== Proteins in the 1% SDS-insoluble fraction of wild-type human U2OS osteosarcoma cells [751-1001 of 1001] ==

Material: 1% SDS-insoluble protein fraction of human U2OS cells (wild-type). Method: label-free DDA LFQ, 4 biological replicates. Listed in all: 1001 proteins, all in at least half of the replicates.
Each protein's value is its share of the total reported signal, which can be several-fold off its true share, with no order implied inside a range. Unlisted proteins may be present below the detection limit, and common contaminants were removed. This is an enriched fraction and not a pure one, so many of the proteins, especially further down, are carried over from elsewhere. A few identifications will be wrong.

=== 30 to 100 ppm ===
gene	name	annotated in
AARS1	Alanine--tRNA ligase, cytoplasmic	cytoplasm and nucleus
AARS2	Alanine--tRNA ligase, mitochondrial	mitochondrion
ACTR1A	Alpha-centractin	cytoplasm and cytoskeleton
ACTR2	Actin-related protein 2	cytoplasm and cytoskeleton
ADRM1	Proteasomal ubiquitin receptor ADRM1	cytoplasm and nucleus
AKR1A1	Aldo-keto reductase family 1 member A1	cytoplasm and cytosol
ALDH4A1	Delta-1-pyrroline-5-carboxylate dehydrogenase, mitochondrial	mitochondrion
ALOXE3	Hydroperoxide isomerase ALOXE3	cytoplasm
ANXA11	Annexin A11	cytoplasm and melanosome
AP2S1	AP-2 complex subunit sigma	cell membrane and membrane
APOBEC3B/APOBEC3A	DNA dC->dU-editing enzyme APOBEC-3B	nucleus
ARCN1	Coatomer subunit delta	cytoplasm and Golgi
ARF6	ADP-ribosylation factor 6	cytoplasm and cytosol
ARHGEF1	Rho guanine nucleotide exchange factor 1	cytoplasm and membrane
ARHGEF2	Rho guanine nucleotide exchange factor 2	cytoplasm and cytoskeleton
ARHGEF40	Rho guanine nucleotide exchange factor 40	cytoplasm
ARL8B	ADP-ribosylation factor-like protein 8B	late endosome membrane and lysosome
ARPC1B	Actin-related protein 2/3 complex subunit 1B	cytoplasm and cytoskeleton
ATG3	Ubiquitin-like-conjugating enzyme ATG3	cytoplasm
ATP1A1	Sodium/potassium-transporting ATPase subunit alpha-1	cell membrane and basolateral cell membrane
ATP5F1B	ATP synthase F(1) complex subunit beta, mitochondrial	mitochondrion
ATP5F1C	ATP synthase F(1) complex subunit gamma, mitochondrial	mitochondrion
ATXN10	Ataxin-10	cytoplasm and perinuclear region
ATXN2L	Ataxin-2-like protein	membrane and cytoplasm
BAIAP2	BAR/IMD domain-containing adapter protein 2	cytoplasm and membrane
BOP1	Ribosome biogenesis protein BOP1	nucleus and nucleolus
BRAT1	Integrator complex assembly factor BRAT1	nucleus and cytoplasm
C2CD3	C2 domain-containing protein 3	cytoplasm and cytoskeleton
CACTIN	Splicing factor Cactin	nucleus and cytoplasm
CAND1	Cullin-associated NEDD8-dissociated protein 1	cytoplasm and nucleus
CAP1	Adenylyl cyclase-associated protein 1	cell membrane
CAPZA1	F-actin-capping protein subunit alpha-1	cytoplasm and cytoskeleton
CARHSP1	Calcium-regulated heat-stable protein 1	cytoplasm and p-body
CHD4	Chromodomain-helicase-DNA-binding protein 4	nucleus and cytoplasm
CNN3	Calponin-3	
CNOT1	CCR4-NOT transcription complex subunit 1	cytoplasm and p-body
CPSF6	Cleavage and polyadenylation specificity factor subunit 6	nucleus and nucleoplasm
CSRP1	Cysteine and glycine-rich protein 1	nucleus
CTBP2	C-terminal-binding protein 2	nucleus and synapse
CTNNA1	Catenin alpha-1	cytoplasm and cytoskeleton
CTNND1	Catenin delta-1	cell junction and adherens junction
DAZAP1	DAZ-associated protein 1	cytoplasm and nucleus
DDX18	ATP-dependent RNA helicase DDX18	nucleus and nucleolus
DHX36	ATP-dependent DNA/RNA helicase DHX36	nucleus and cytoplasm
DKC1	H/ACA ribonucleoprotein complex subunit DKC1	nucleus and nucleolus
DLG5	Disks large homolog 5	cell junction and cell membrane
DNAJB1	DnaJ homolog subfamily B member 1	cytoplasm and nucleus
DNM1	Dynamin-1	cell membrane and membrane
DNM1L	Dynamin-1-like protein	cytoplasm and cytosol
EFTUD2	116 kDa U5 small nuclear ribonucleoprotein component	nucleus
EIF2AK2	Interferon-induced, double-stranded RNA-activated protein kinase	cytoplasm and nucleus
EIF3A	Eukaryotic translation initiation factor 3 subunit A	cytoplasm
EIF3L	Eukaryotic translation initiation factor 3 subunit L	cytoplasm
EIF3M	Eukaryotic translation initiation factor 3 subunit M	cytoplasm
ERAL1	GTPase Era, mitochondrial	mitochondrion
ETF1	Eukaryotic peptide chain release factor subunit 1	cytoplasm
EXOSC10	Exosome complex component 10	cytoplasm and nucleus
FAM98B	Protein FAM98B	nucleus and cytoplasm
FAR1	Fatty acyl-CoA reductase 1	peroxisome
FERMT2	Fermitin family homolog 2	cytoplasm and cell cortex
FLII	Protein flightless-1 homolog	nucleus and cytoplasm
FLNB	Filamin-B	cytoplasm and cell cortex
FUBP1	Far upstream element-binding protein 1	nucleus
FUBP3	Far upstream element-binding protein 3	nucleus
GANAB	Neutral alpha-glucosidase AB	endoplasmic reticulum and Golgi
GARS1	Glycine--tRNA ligase	cytoplasm and cell projection
GNL1	Guanine nucleotide-binding protein-like 1	
GNL3	Guanine nucleotide-binding protein-like 3	nucleus and nucleolus
GPC1	Glypican-1	cell membrane and endosome
GPX8	Probable glutathione peroxidase 8	membrane
GRHPR	Glyoxylate reductase/hydroxypyruvate reductase	
H1-4	Histone H1.4	nucleus and chromosome
HACD3	Very-long-chain (3R)-3-hydroxyacyl-CoA dehydratase 3	endoplasmic reticulum
HAT1	Histone acetyltransferase type B catalytic subunit	nucleus and mitochondrion
HNRNPAB	Heterogeneous nuclear ribonucleoprotein A/B	nucleus and cytoplasm
HP1BP3	Heterochromatin protein 1-binding protein 3	nucleus and chromosome
IDH3G	Isocitrate dehydrogenase [NAD] subunit gamma, mitochondrial	mitochondrion
IK	Protein Red	nucleus and nucleoplasm
KIF11	Kinesin-like protein KIF11	cytoplasm and cytoskeleton
KIF7	Kinesin-like protein KIF7	cell projection and cilium
L2HGDH	L-2-hydroxyglutarate dehydrogenase, mitochondrial	mitochondrion
LGALS3	Galectin-3	cytoplasm and nucleus
LIG1	DNA ligase 1	nucleus
LRRC49	Leucine-rich repeat-containing protein 49	cytoplasm and cytoskeleton
LSS	Lanosterol synthase	endoplasmic reticulum
LTN1	E3 ubiquitin-protein ligase listerin	cytoplasm and cytosol
MAGEB2	Melanoma-associated antigen B2	
MAP2K1	Dual specificity mitogen-activated protein kinase kinase 1	cytoplasm and cytoskeleton
MAP3K20	Mitogen-activated protein kinase kinase kinase 20	cytoplasm and nucleus
MFAP2	Microfibrillar-associated protein 2	secreted and extracellular space
MGST3	Glutathione S-transferase 3, mitochondrial	mitochondrion
MMS19	MMS19 nucleotide excision repair protein homolog	nucleus and cytoplasm
MPST	3-mercaptopyruvate sulfurtransferase	cytoplasm and mitochondrion
MRE11	Double-strand break repair protein MRE11	nucleus and chromosome
MRPL1	Large ribosomal subunit protein uL1m	mitochondrion
MRPL11	Large ribosomal subunit protein uL11m	mitochondrion
MRPL24	Large ribosomal subunit protein uL24m	mitochondrion
MRPL28	Large ribosomal subunit protein bL28m	mitochondrion
MRPL3	Large ribosomal subunit protein uL3m	mitochondrion
MRPL38	Large ribosomal subunit protein mL38	mitochondrion
MRPS34	Small ribosomal subunit protein mS34	mitochondrion
MRPS7	Small ribosomal subunit protein uS7m	mitochondrion
MTHFD2	Bifunctional methylenetetrahydrofolate dehydrogenase/cyclohydrolase, mitochondrial	mitochondrion
MYH10	Myosin-10	cell projection and lamellipodium
NAPA	Alpha-soluble NSF attachment protein	cell membrane
NAT10	RNA cytidine acetyltransferase	nucleus and nucleolus
NCAPG	Condensin complex subunit 3	nucleus and cytoplasm
NCAPH	Condensin complex subunit 2	nucleus and cytoplasm
NDUFS1	NADH-ubiquinone oxidoreductase 75 kDa subunit, mitochondrial	mitochondrion
NEDD1	Protein NEDD1	cytoplasm and cytoskeleton
NHP2	H/ACA ribonucleoprotein complex subunit 2	nucleus and nucleolus
NIFK	MKI67 FHA domain-interacting nucleolar phosphoprotein	nucleus and nucleolus
NIPSNAP2	Protein NipSnap homolog 2	mitochondrion
NOL6	Nucleolar protein 6	nucleus and nucleolus
NSDHL	Sterol-4-alpha-carboxylate 3-dehydrogenase, decarboxylating	endoplasmic reticulum and lipid droplet
NUDC	Nuclear migration protein nudC	cytoplasm and cytoskeleton
NUDT1	Oxidized purine nucleoside triphosphate hydrolase	cytoplasm and cytosol
NUP133	Nuclear pore complex protein Nup133	nucleus and nuclear pore complex
NUP155	Nuclear pore complex protein Nup155	nucleus and nuclear pore complex
NUP88	Nuclear pore complex protein Nup88	nucleus and nuclear pore complex
NUP98	Nuclear pore complex protein Nup98-Nup96	nucleus and nuclear pore complex
OGFR	Opioid growth factor receptor	cytoplasm and nucleus
OXSR1	Serine/threonine-protein kinase OSR1	cytoplasm
PAFAH1B2	Platelet-activating factor acetylhydrolase IB subunit alpha2	cytoplasm
PAK2	Serine/threonine-protein kinase PAK 2	cytoplasm and nucleus
PCK2	Phosphoenolpyruvate carboxykinase [GTP], mitochondrial	mitochondrion
PDS5A	Sister chromatid cohesion protein PDS5 homolog A	nucleus
PELO	Protein pelota homolog	cytoplasm
PITPNB	Phosphatidylinositol transfer protein beta isoform	Golgi and endoplasmic reticulum
PLAA	Phospholipase A-2-activating protein	nucleus and cytoplasm
PLAUR	Urokinase plasminogen activator surface receptor	cell membrane and cell projection
PLIN3	Perilipin-3	lipid droplet and endosome membrane
PMPCB	Mitochondrial-processing peptidase subunit beta	mitochondrion
PMVK	Phosphomevalonate kinase	cytoplasm and cytosol
PNP	Purine nucleoside phosphorylase	cytoplasm
PPID	Peptidyl-prolyl cis-trans isomerase D	cytoplasm and nucleus
PPIF	Peptidyl-prolyl cis-trans isomerase F, mitochondrial	mitochondrion
PPM1G	Protein phosphatase 1G	cytoplasm and membrane
PPP1CC	Serine/threonine-protein phosphatase PP1-gamma catalytic subunit	cytoplasm and nucleus
PRKAR2A	cAMP-dependent protein kinase type II-alpha regulatory subunit	cytoplasm and cell membrane
PRKRA	Interferon-inducible double-stranded RNA-dependent protein kinase activator A	cytoplasm and perinuclear region
PRPS1/PRPS1L1	Ribose-phosphate pyrophosphokinase 1	
PSMD11	26S proteasome non-ATPase regulatory subunit 11	nucleus and cytoplasm
PSMD13	26S proteasome non-ATPase regulatory subunit 13	
PTPN23	Tyrosine-protein phosphatase non-receptor type 23	nucleus and cytoplasm
QSOX1	Sulfhydryl oxidase 1	Golgi and secreted
RBBP4	Histone-binding protein RBBP4	nucleus and chromosome
RBM3	RNA-binding protein 3	nucleus and cytoplasm
RFC1	Replication factor C subunit 1	nucleus
RHOG	Rho-related GTP-binding protein RhoG	cell membrane
RPL35	Large ribosomal subunit protein uL29	cytoplasm
RPN1	Dolichyl-diphosphooligosaccharide--protein glycosyltransferase subunit 1	endoplasmic reticulum and melanosome
RPS21	Small ribosomal subunit protein eS21	cytoplasm and cytosol
RPS29	Small ribosomal subunit protein uS14	cytoplasm and cytosol
RPS7	Small ribosomal subunit protein eS7	cytoplasm and cytoskeleton
RRBP1	Ribosome-binding protein 1	endoplasmic reticulum
RRM2	Ribonucleoside-diphosphate reductase subunit M2	cytoplasm and nucleus
RRP1B	Ribosomal RNA processing protein 1 homolog B	nucleus and nucleolus
RSRC1	Serine/Arginine-related protein 53	nucleus and cytoplasm
RSRC2	Arginine/serine-rich coiled-coil protein 2	
S100A11	Protein S100-A11	cytoplasm and nucleus
S100A14	Protein S100-A14	cytoplasm
SARS1	Serine--tRNA ligase, cytoplasmic	cytoplasm and nucleus
SARS2	Serine--tRNA ligase, mitochondrial	mitochondrion
SBDS	Ribosome maturation protein SBDS	cytoplasm and nucleus
SCRIB	Protein scribble homolog	cell membrane and cell junction
SCRN1	Secernin-1	cytoplasm
SCYL1	N-terminal kinase-like protein	cytoplasm and cytoskeleton
SEC24C	Protein transport protein Sec24C	cytoplasmic vesicle and copii-coated vesicle membrane
SEC61B	Protein transport protein Sec61 subunit beta	endoplasmic reticulum
SEH1L	Nucleoporin SEH1	chromosome and centromere
SERBP1	SERPINE1 mRNA-binding protein 1	cytoplasm and nucleus
SERPINH1	Serpin H1	endoplasmic reticulum
SF3B1	Splicing factor 3B subunit 1	nucleus
SF3B2	Splicing factor 3B subunit 2	nucleus
SLC3A2	Amino acid transporter heavy chain SLC3A2	apical cell membrane and cell membrane
SLIRP	SRA stem-loop-interacting RNA-binding protein, mitochondrial	mitochondrion and nucleus
SLTM	SAFB-like transcription modulator	nucleus
SNX6	Sorting nexin-6	early endosome and early endosome membrane
SP100	Nuclear autoantigen Sp-100	nucleus and pml body
SPR	Sepiapterin reductase	cytoplasm
SPTAN1	Spectrin alpha chain, non-erythrocytic 1	cytoplasm and cytoskeleton
SRP14	Signal recognition particle 14 kDa protein	cytoplasm
SRP9	Signal recognition particle 9 kDa protein	cytoplasm
SRPRA	Signal recognition particle receptor subunit alpha	endoplasmic reticulum
STAT2	Signal transducer and activator of transcription 2	cytoplasm and nucleus
TAF15	TATA-binding protein-associated factor 2N	nucleus and cytoplasm
TARS1	Threonine--tRNA ligase 1, cytoplasmic	cytoplasm
TIMM44	Mitochondrial import inner membrane translocase subunit TIM44	mitochondrion
TMEM33	Transmembrane protein 33	endoplasmic reticulum and melanosome
TOMM34	Mitochondrial import receptor subunit TOM34	cytoplasm and mitochondrion
TPM4	Tropomyosin alpha-4 chain	cytoplasm and cytoskeleton
TPT1	Translationally-controlled tumor protein	cytoplasm
TPX2	Targeting protein for Xklp2	nucleus and cytoplasm
TUBB3	Tubulin beta-3 chain	cytoplasm and cytoskeleton
TUBG1/TUBG2	Tubulin gamma-1 chain	cytoplasm and cytoskeleton
TXLNA	Alpha-taxilin	
UBE2Z	Ubiquitin-conjugating enzyme E2 Z	cytoplasm and nucleus
UPF1	Regulator of nonsense transcripts 1	cytoplasm and p-body
UQCRC1	Cytochrome b-c1 complex subunit 1, mitochondrial	mitochondrion
USP7	Ubiquitin carboxyl-terminal hydrolase 7	nucleus and cytoplasm
UTP18	U3 small nucleolar RNA-associated protein 18 homolog	nucleus and nucleolus
VAPA	Vesicle-associated membrane protein-associated protein A	endoplasmic reticulum and cell membrane
VASP	Vasodilator-stimulated phosphoprotein	cytoplasm and cytoskeleton
VAT1	Synaptic vesicle membrane protein VAT-1 homolog	cytoplasm and mitochondrion
VDAC1	Non-selective voltage-gated ion channel VDAC1	mitochondrion and cell membrane
WRAP73	WD repeat-containing protein WRAP73	cytoplasm and cytoskeleton
YARS1	Tyrosine--tRNA ligase, cytoplasmic	cytoplasm and nucleus
YTHDF2	YTH domain-containing family protein 2	cytoplasm and cytosol
YWHAB	14-3-3 protein beta/alpha	cytoplasm and melanosome
ZC3H11A	Zinc finger CCCH domain-containing protein 11A	nucleus
ZC3HAV1	Zinc finger CCCH-type antiviral protein 1	cytoplasm and nucleus
ZCCHC17	Zinc finger CCHC domain-containing protein 17	nucleus and nucleolus
ZNF512	Zinc finger protein 512	nucleus

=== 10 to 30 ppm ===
gene	description	annotated in
ARL1	ADP-ribosylation factor-like protein 1	Golgi and membrane
ATP2A2	Sarcoplasmic/endoplasmic reticulum calcium ATPase 2	endoplasmic reticulum and sarcoplasmic reticulum membrane
BAG6	Large proline-rich protein BAG6	cytoplasm and cytosol
CDC5L	Cell division cycle 5-like protein	nucleus and cytoplasm
CEP78	Centrosomal protein of 78 kDa	cytoplasm and cytoskeleton
CHD1L	Chromodomain-helicase-DNA-binding protein 1-like	nucleus and chromosome
DNAAF5	Dynein axonemal assembly factor 5	cytoplasm and dynein axonemal particle
EDC4	Enhancer of mRNA-decapping protein 4	cytoplasm and p-body
FAM91A1	Protein FAM91A1	Golgi and cytoplasmic vesicle
GDI2	Rab GDP dissociation inhibitor beta	cytoplasm and membrane
HARS1	Histidine--tRNA ligase, cytoplasmic	cytoplasm
HCFC1	Host cell factor 1	cytoplasm and nucleus
HMCES	Abasic site processing protein HMCES	chromosome
HSPBP1	Hsp70-binding protein 1	
IDH1	Isocitrate dehydrogenase [NADP] cytoplasmic	cytoplasm and cytosol
MRPL39	Large ribosomal subunit protein mL39	mitochondrion
MTREX	Exosome RNA helicase MTR4	nucleus and nucleoplasm
NASP	Nuclear autoantigenic sperm protein	cytoplasm and nucleus
NFKB2	Nuclear factor NF-kappa-B p100 subunit	nucleus and cytoplasm
NRAS	GTPase NRas	cell membrane and Golgi
NUP160	Nuclear pore complex protein Nup160	nucleus and nuclear pore complex
OGDH	2-oxoglutarate dehydrogenase complex component E1	mitochondrion and nucleus
PARD3	Partitioning defective 3 homolog	cytoplasm and endomembrane system
PES1	Pescadillo homolog	nucleus and nucleolus
PTCD3	Small ribosomal subunit protein mS39	mitochondrion
RRP12	RRP12-like protein	nucleus and nucleolus
SCAF1	Splicing factor, arginine/serine-rich 19	nucleus
SGPL1	Sphingosine-1-phosphate lyase 1	endoplasmic reticulum
SNX3	Sorting nexin-3	early endosome and cytoplasmic vesicle
SUN1	SUN domain-containing protein 1	nucleus
TFB1M	Dimethyladenosine transferase 1, mitochondrial	mitochondrion
TIMP3	Metalloproteinase inhibitor 3	secreted and extracellular space
TJP1	Tight junction protein 1	cell membrane and cell junction
USP11	Ubiquitin carboxyl-terminal hydrolase 11	nucleus and cytoplasm
YKT6	Synaptobrevin homolog YKT6	cytoplasm and cytosol

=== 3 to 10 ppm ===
symbol	name	annotated in
TXNDC5	Thioredoxin domain-containing protein 5	endoplasmic reticulum
ZW10	Centromere/kinetochore protein zw10 homolog	cytoplasm and endoplasmic reticulum